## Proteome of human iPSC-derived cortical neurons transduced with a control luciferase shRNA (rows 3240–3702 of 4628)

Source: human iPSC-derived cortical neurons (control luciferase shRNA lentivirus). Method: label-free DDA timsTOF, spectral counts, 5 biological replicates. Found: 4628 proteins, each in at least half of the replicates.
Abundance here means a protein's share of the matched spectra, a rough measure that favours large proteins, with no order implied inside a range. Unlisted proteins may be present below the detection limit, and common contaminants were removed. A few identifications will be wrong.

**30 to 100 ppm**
- AADAT [Q8N5Z0]
- ABCB8 [Q9NUT2]
- ABCF2 [Q9UG63]
- ABHD17B [Q5VST6]
- ABL2 [P42684]
- ACYP2 [P14621]
- AGPAT5 [Q9NUQ2]
- AHCTF1 [Q8WYP5]
- AIG1 [Q9NVV5]
- AIP [O00170]
- ALG11 [Q2TAA5]
- ANKLE2 [Q86XL3]
- ANKRD13D [Q6ZTN6]
- ANKRD28 [O15084]
- ANXA7 [P20073]
- AP1S2 [P56377]
- APPL2 [Q8NEU8]
- ARHGAP26 [Q9UNA1]
- ARHGAP33 [O14559]
- ARHGEF2 [Q92974]
- ARMC6 [Q6NXE6]
- ARMC9 [Q7Z3E5]
- ARPC5L [Q9BPX5]
- ARRB2 [P32121]
- ATP5PF [P18859]
- ATP6V1G2 [O95670]
- ATPAF1 [Q5TC12]
- B3GLCT [Q6Y288]
- BBS2 [Q9BXC9]
- BCAS3 [Q9H6U6]
- BLTP1 [Q2LD37]
- BLVRB [P30043]
- BMPR1A [P36894]
- BRD3 [Q15059]
- BUD31 [P41223]
- C1QTNF4 [Q9BXJ3]
- CAND2 [O75155]
- CAPN5 [O15484]
- CASTOR2 [A6NHX0]
- CCDC25 [Q86WR0]
- CD151 [P48509]
- CDC73 [Q6P1J9]
- CDH11 [P55287]
- CHD5 [Q8TDI0]
- CHLSN [Q9BRJ6]
- CHMP3 [Q9Y3E7]
- CIAPIN1 [Q6FI81]
- CNBP [P62633]
- CNOT10 [Q9H9A5]
- CNTNAP5 [Q8WYK1]
- COG5 [Q9UP83]
- COG6 [Q9Y2V7]
- COL6A1 [P12109]
- COL6A3 [P12111]
- COX15 [Q7KZN9]
- CPSF2 [Q9P2I0]
- CPSF3 [Q9UKF6]
- CSNK2B [P67870]
- CTR9 [Q6PD62]
- CTTNBP2 [Q8WZ74]
- CYBC1 [Q9BQA9]
- CYP20A1 [Q6UW02]
- DAD1 [P61803]
- DARS2 [Q6PI48]
- DAZAP1 [Q96EP5]
- DBI [P07108]
- DCAF1 [Q9Y4B6]
- DCUN1D1 [Q96GG9]
- DDX24 [Q9GZR7]
- DEGS1 [O15121]
- DENND1A [Q8TEH3]
- DFFA [O00273]
- DGKD [Q16760]
- DIDO1 [Q9BTC0]
- DIO3 [P55073]
- DMTN [Q08495]
- DMWD [Q09019]
- DMXL1 [Q9Y485]
- DNAJB14 [Q8TBM8]
- DNAJB2 [P25686]
- DNAJC3 [Q13217]
- DPCD [Q9BVM2]
- DPF2 [Q92785]
- DRG2 [P55039]
- DTD1 [Q8TEA8]
- EBAG9 [O00559]
- ECSIT [Q9BQ95]
- EDC3 [Q96F86]
- EFNA5 [P52803]
- EIF1AX [P47813]
- ELOA [Q14241]
- ELOVL4 [Q9GZR5]
- ENGASE [Q8NFI3]
- EPB41L5 [Q9HCM4]
- EPHA5 [P54756]
- ERN1 [O75460]
- EXD2 [Q9NVH0]
- EXOSC10 [Q01780]
- EXOSC2 [Q13868]
- FADS1 [O60427]
- FAIM2 [Q9BWQ8]
- FAM171A1 [Q5VUB5]
- FAM234A [Q9H0X4]
- FAM234B [A2RU67]
- FAM241B [Q96D05]
- FARS2 [O95363]
- FAT1 [Q14517]
- FBXO3 [Q9UK99]
- FBXW11 [Q9UKB1]
- FHIP2A [Q5W0V3]
- FLCN [Q8NFG4]
- FNTA [P49354]
- FOCAD [Q5VW36]
- FPGT [O14772]
- FRMD5 [Q7Z6J6]
- FUNDC2 [Q9BWH2]
- GABRA2 [P47869]
- GCHFR [P30047]
- GDAP2 [Q9NXN4]
- GFOD1 [Q9NXC2]
- GK3 [Q14409]
- GMPPB [Q9Y5P6]
- GNA12 [Q03113]
- GNE [Q9Y223]
- GNL3 [Q9BVP2]
- GPC6 [Q9Y625]
- GPD1L [Q8N335]
- GPM6B [Q13491]
- GTF2F2 [P13984]
- GYG1 [P46976]
- HCN4 [Q9Y3Q4]
- HDGFL2 [Q7Z4V5]
- HEATR5B [Q9P2D3]
- HECTD1 [Q9ULT8]
- HIKESHI [Q53FT3]
- HINT1 [P49773]
- HPF1 [Q9NWY4]
- HSD17B11 [Q8NBQ5]
- HSPB1 [P04792]
- IDE [P14735]
- IDS [P22304]
- ILKAP [Q9H0C8]
- IMPACT [Q9P2X3]
- IPO11 [Q9UI26]
- IQSEC2 [Q5JU85]
- ITM2B [Q9Y287]
- KAT7 [O95251]
- KAZN [Q674X7]
- KCMF1 [Q9P0J7]
- KCTD16 [Q68DU8]
- KDSR [Q06136]
- KIAA1549L [Q6ZVL6]
- KSR1 [Q8IVT5]
- KSR2 [Q6VAB6]
- KYAT1 [Q16773]
- LARP6 [Q9BRS8]
- LCOR [Q96JN0]
- LDB1 [Q86U70]
- LIN7C [Q9NUP9]
- LPCAT3 [Q6P1A2]
- LRFN3 [Q9BTN0]
- LRFN5 [Q96NI6]
- LRP1B [Q9NZR2]
- LSM12 [Q3MHD2]
- LSM4 [Q9Y4Z0]
- LUC7L [Q9NQ29]
- LZTS1 [Q9Y250]
- MAD1L1 [Q9Y6D9]
- MAPK12 [P53778]
- MAPK7 [Q13164]
- MCOLN1 [Q9GZU1]
- ME1 [P48163]
- MEGF8 [Q7Z7M0]
- MFAP1 [P55081]
- MICU1 [Q9BPX6]
- MICU3 [Q86XE3]
- MINK1 [Q8N4C8]
- MRPL32 [Q9BYC8]
- MRPL37 [Q9BZE1]
- MRPL40 [Q9NQ50]
- MRPL55 [Q7Z7F7]
- MRPS18A [Q9NVS2]
- MRPS21 [P82921]
- MRTFB [Q9ULH7]
- MSI1 [O43347]
- MT-ND5 [P03915]
- MTIF2 [P46199]
- MTIF3 [Q9H2K0]
- MTRES1 [Q9P0P8]
- MTSS1 [O43312]
- MTSS2 [Q765P7]
- MYBBP1A [Q9BQG0]
- NAPG [Q99747]
- NASP [P49321]
- NCALD [P61601]
- NDN [Q99608]
- NDRG2 [Q9UN36]
- NDUFA11 [Q86Y39]
- NDUFA13 [Q9P0J0]
- NDUFA8 [P51970]
- NDUFAF1 [Q9Y375]
- NDUFAF3 [Q9BU61]
- NDUFB3 [O43676]
- NDUFB5 [O43674]
- NDUFB7 [P17568]
- NEDD8 [Q15843]
- NELFA [Q9H3P2]
- NIBAN2 [Q96TA1]
- NISCH [Q9Y2I1]
- NIT1 [Q86X76]
- NKIRAS1 [Q9NYS0]
- NOVA2 [Q9UNW9]
- NRAS [P01111]
- NT5C3A [Q9H0P0]
- NTMT1 [Q9BV86]
- NUBPL [Q8TB37]
- NUP43 [Q8NFH3]
- NUP50 [Q9UKX7]
- NUTF2 [P61970]
- OSBP2 [Q969R2]
- PAG1 [Q9NWQ8]
- PAK6 [Q9NQU5]
- PCDHB2 [Q9Y5E7]
- PCIF1 [Q9H4Z3]
- PCYT1A [P49585]
- PDCL [Q13371]
- PDE1A [P54750]
- PEA15 [Q15121]
- PEX12 [O00623]
- PEX14 [O75381]
- PEX16 [Q9Y5Y5]
- PFKFB4 [Q16877]
- PGAP4 [Q9BRR3]
- PGP [A6NDG6]
- PGS1 [Q32NB8]
- PHIP [Q8WWQ0]
- PHYHIP [Q92561]
- PIGU [Q9H490]
- PIP4P2 [Q8N4L2]
- PJA2 [O43164]
- PLEKHA6 [Q9Y2H5]
- PLOD1 [Q02809]
- PLPP6 [Q8IY26]
- PML [P29590]
- PMM1 [Q92871]
- PNPLA6 [Q8IY17]
- PODXL2 [Q9NZ53]
- POMT1 [Q9Y6A1]
- POMT2 [Q9UKY4]
- PPIL2 [Q13356]
- PPP1R12B [O60237]
- PPP1R12C [Q9BZL4]
- PPP1R3D [O95685]
- PPP2CA [P67775]
- PPT1 [P50897]
- PRCC [Q92733]
- PRICKLE2 [Q7Z3G6]
- PRKAB1 [Q9Y478]
- PRKAR1B [P31321]
- PRPF38B [Q5VTL8]
- PRRC2B [Q5JSZ5]
- PRSS23 [O95084]
- PSME1 [Q06323]
- PSME3 [P61289]
- PSPH [P78330]
- PTPDC1 [A2A3K4]
- PTPRA [P18433]
- PTPRE [P23469]
- PTPRM [P28827]
- QPRT [Q15274]
- QTRT1 [Q9BXR0]
- R3HCC1 [Q9Y3T6]
- RAB30 [Q15771]
- RAD23A [P54725]
- RALGPS2 [Q86X27]
- RASA4B [C9J798]
- RASGRP2 [Q7LDG7]
- RBM22 [Q9NW64]
- RCAN1 [P53805]
- RELA [Q04206]
- RGL2 [O15211]
- RNF170 [Q96K19]
- RNF31 [Q96EP0]
- RNGTT [O60942]
- ROGDI [Q9GZN7]
- RPL36 [Q9Y3U8]
- RPS6KC1 [Q96S38]
- RSBN1 [Q5VWQ0]
- SACS [Q9NZJ4]
- SAP30BP [Q9UHR5]
- SCN1A [P35498]
- SDC1 [P18827]
- SDR39U1 [Q9NRG7]
- SEC62 [Q99442]
- SELENOI [Q9C0D9]
- SELENOS [Q9BQE4]
- SERPINI1 [Q99574]
- SGSH [P51688]
- SGTA [O43765]
- SH2B1 [Q9NRF2]
- SH3BGRL [O75368]
- SLAIN2 [Q9P270]
- SLC25A20 [O43772]
- SLC33A1 [O00400]
- SLC35E1 [Q96K37]
- SLC38A7 [Q9NVC3]
- SLC4A1AP [Q9BWU0]
- SLC5A6 [Q9Y289]
- SLC6A15 [Q9H2J7]
- SLC6A9 [P48067]
- SLIRP [Q9GZT3]
- SNX3 [O60493]
- SNX7 [Q9UNH6]
- SORT1 [Q99523]
- SPATS2 [Q86XZ4]
- SPCS3 [P61009]
- SPINT2 [O43291]
- SPTLC1 [O15269]
- SQSTM1 [Q13501]
- SRI [P30626]
- SRPRA [P08240]
- STAMBP [O95630]
- STARD3NL [O95772]
- STXBP5L [Q9Y2K9]
- SUMF2 [Q8NBJ7]
- SUN2 [Q9UH99]
- SUOX [P51687]
- SYNJ2BP [P57105]
- SYT3 [Q9BQG1]
- SYT4 [Q9H2B2]
- TAPT1 [Q6NXT6]
- TARBP2 [Q15633]
- TBCK [Q8TEA7]
- TBL1XR1 [Q9BZK7]
- TDRKH [Q9Y2W6]
- THEM4 [Q5T1C6]
- THG1L [Q9NWX6]
- THOC5 [Q13769]
- THUMPD3 [Q9BV44]
- THY1 [P04216]
- TIMM21 [Q9BVV7]
- TIMM23B [Q5SRD1]
- TIMP2 [P16035]
- TMED3 [Q9Y3Q3]
- TMEM198 [Q66K66]
- TMEM201 [Q5SNT2]
- TMEM230 [Q96A57]
- TMEM41B [Q5BJD5]
- TMTC4 [Q5T4D3]
- TMUB1 [Q9BVT8]
- TOM1 [O60784]
- TOMM20 [Q15388]
- TP53BP2 [Q13625]
- TRA2A [Q13595]
- TRAF6 [Q9Y4K3]
- TRAPPC14 [Q8WVR3]
- TRIM24 [O15164]
- TRIM32 [Q13049]
- TRIM33 [Q9UPN9]
- TRIM66 [O15016]
- TRIM9 [Q9C026]
- TRRAP [Q9Y4A5]
- TSG101 [Q99816]
- TSPAN6 [O43657]
- TTC21B [Q7Z4L5]
- TUSC3 [Q13454]
- TUT4 [Q5TAX3]
- TXNDC5 [Q8NBS9]
- UBR5 [O95071]
- UCKL1 [Q9NWZ5]
- UNC119 [Q13432]
- UNC119B [A6NIH7]
- UPF2 [Q9HAU5]
- UQCC1 [Q9NVA1]
- UQCR10 [Q9UDW1]
- UQCRB [P14927]
- USP10 [Q14694]
- USP12 [O75317]
- USP19 [O94966]
- USP30 [Q70CQ3]
- USP4 [Q13107]
- VASP [P50552]
- VKORC1L1 [Q8N0U8]
- VTI1A [Q96AJ9]
- WDR91 [A4D1P6]
- WFS1 [O76024]
- XKR4 [Q5GH76]
- XKR6 [Q5GH73]
- XPNPEP3 [Q9NQH7]
- XPO4 [Q9C0E2]
- XRN1 [Q8IZH2]
- YARS2 [Q9Y2Z4]
- YIPF1 [Q9Y548]
- YIPF6 [Q96EC8]
- YY1 [P25490]
- ZC3H11A [O75152]
- ZFHX3 [Q15911]
- ZFPL1 [O95159]
- ZFYVE19 [Q96K21]
- ZNF330 [Q9Y3S2]
- ZNF532 [Q9HCE3]
- ZNF629 [Q9UEG4]

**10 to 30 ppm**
- ACOT13 [Q9NPJ3]
- ACVR1B [P36896]
- ADCK1 [Q86TW2]
- ARB2A [Q8WUF8]
- ASCC2 [Q9H1I8]
- BCAM [P50895]
- BIRC6 [Q9NR09]
- CCDC186 [Q7Z3E2]
- CDC42EP4 [Q9H3Q1]
- CHM [P24386]
- CLCN7 [P51798]
- CLPX [O76031]
- CSMD2 [Q7Z408]
- DCBLD2 [Q96PD2]
- DDHD1 [Q8NEL9]
- DERA [Q9Y315]
- DGUOK [Q16854]
- DHX29 [Q7Z478]
- ECI1 [P42126]
- EI24 [O14681]
- EIF1AY [O14602]
- EPHA7 [Q15375]
- ERI3 [O43414]
- FMNL1 [O95466]
- GGA1 [Q9UJY5]
- GLUL [P15104]
- GOLGA7 [Q7Z5G4]
- INPP5K [Q9BT40]
- LARP4B [Q92615]
- MIPEP [Q99797]
- MMP23B [O75900]
- MOCS3 [O95396]
- MOSPD2 [Q8NHP6]
- MRPL2 [Q5T653]
- MRPS33 [Q9Y291]
- NAA10 [P41227]
- NDUFC2 [O95298]
- NUP37 [Q8NFH4]
- ODR4 [Q5SWX8]
- OPHN1 [O60890]
- PDE1B [Q01064]
- PHF21A [Q96BD5]
- PLRG1 [O43660]
- POGLUT1 [Q8NBL1]
- PRKCG [P05129]
- PTPN5 [P54829]
- RSRC2 [Q7L4I2]
- SARAF [Q96BY9]
- SELENOF [O60613]
- SPPL2B [Q8TCT7]
- STARD10 [Q9Y365]
- SULT4A1 [Q9BR01]
- TOX3 [O15405]
- TRMU [O75648]
- TSPYL4 [Q9UJ04]
- UCHL3 [P15374]
- USP27X [A6NNY8]
- USP48 [Q86UV5]
- VPS9D1 [Q9Y2B5]
- YTHDF1 [Q9BYJ9]
- ZC3H4 [Q9UPT8]